ftnA (Ferritin) in Clostridioides difficile [Q185Y2]

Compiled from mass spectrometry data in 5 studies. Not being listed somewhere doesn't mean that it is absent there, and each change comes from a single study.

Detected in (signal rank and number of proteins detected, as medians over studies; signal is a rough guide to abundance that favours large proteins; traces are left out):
  cultured cells  no. 380 of 1600 (3 studies, 120 to 540)
  cultured cells (Clostridioides difficile with Agathobacter rectalis)  no. 430 of 1700 (1 study)
  spores  no. 620 of 1100 (1 study)

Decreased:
  spores vs vegetative cells, in spores of Clostridioides difficile 630 vs vegetative cells of Clostridioides difficile 630 grown in culture: 1.5-fold (n=3)